## Gallus gallus AIR carboxylase (PAICS)

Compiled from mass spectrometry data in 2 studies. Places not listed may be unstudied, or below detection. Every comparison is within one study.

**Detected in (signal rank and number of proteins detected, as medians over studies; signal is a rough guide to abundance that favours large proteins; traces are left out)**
chondrogenic micromass culture	no. 380 of 5900 (1 study)
embryonic fibroblasts	no. 520 of 2300 (1 study)

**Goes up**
day 15 vs day 1 of chondrogenic culture [chondrogenic micromass cultures from chicken embryonic limb bud chondroprogenitor cells]: 1.9-fold (n=3)
day 6 vs day 1 of chondrogenic culture [chondrogenic micromass cultures from chicken embryonic limb bud chondroprogenitor cells]: 1.8-fold (n=3)